TNNI2 (Troponin I, fast skeletal muscle), Gallus gallus [E1BUD3]

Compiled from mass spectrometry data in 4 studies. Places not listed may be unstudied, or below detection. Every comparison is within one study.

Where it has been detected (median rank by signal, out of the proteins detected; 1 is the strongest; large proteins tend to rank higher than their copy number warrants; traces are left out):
* breast muscle  #26 of 840 (2 studies, 22 to 31)
* chondrogenic micromass culture  #3300 of 5900 (1 study)

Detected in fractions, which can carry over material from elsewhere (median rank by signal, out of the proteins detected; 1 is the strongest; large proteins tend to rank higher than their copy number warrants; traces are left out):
* pectoralis major muscle, sarcoplasmic reticulum  #180 of 1700 (1 study)

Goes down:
* day 6 vs day 1 of chondrogenic culture — chondrogenic micromass cultures from chicken embryonic limb bud chondroprogenitor cells — 1.6× (n=3)